GB1/RHD3-type G domain-containing protein (LOC100155195) in Sus scrofa [A0A287B571]

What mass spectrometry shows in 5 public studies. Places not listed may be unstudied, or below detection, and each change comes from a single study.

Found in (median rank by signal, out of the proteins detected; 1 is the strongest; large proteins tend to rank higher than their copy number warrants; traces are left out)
* lung  rank 250 of 920 (1 study)
* skeletal muscle  rank 600 of 3000 (1 study)
* lung  rank 1800 of 6100 (1 study)
* lung lower lobe  rank 1500 of 3200 (1 study)
* artery  rank 1200 of 2100 (1 study)
* lung upper lobe  rank 1800 of 2900 (1 study)